# yieH 6-phosphogluconate phosphatase, Escherichia coli [P31467]

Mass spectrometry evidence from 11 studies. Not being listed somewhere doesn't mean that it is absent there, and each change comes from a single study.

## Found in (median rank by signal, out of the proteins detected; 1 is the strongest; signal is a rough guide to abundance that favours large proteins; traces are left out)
- cultured cells	#1100 of 2100 (7 studies, 850 to 1400)
- biofilm	#1400 of 2400 (1 study)

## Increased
- lon E240K suppressor vs rnpA49 parent, both at 40 C — Escherichia coli K-12 MG1655 cultures — 1.8-fold (n=2)
- 5x rnpA49 amplification vs rnpA49 parent, both at 30 C — Escherichia coli K-12 MG1655 cultures — 4.9-fold (n=2)
- 5x rnpA49 amplification vs rnpA49 parent, both at 40 C — Escherichia coli K-12 MG1655 cultures — 7.7-fold (n=2)
- glucose plus casamino acids vs glucose only, strain LY177 — Escherichia coli cells grown in M9 minimal medium — 1.7-fold (n=3)
- tolC ybjP double deletion vs wild type, stationary phase — Escherichia coli BW25113 cells grown in Mueller Hinton broth, stationary phase — 1.6-fold (n=3)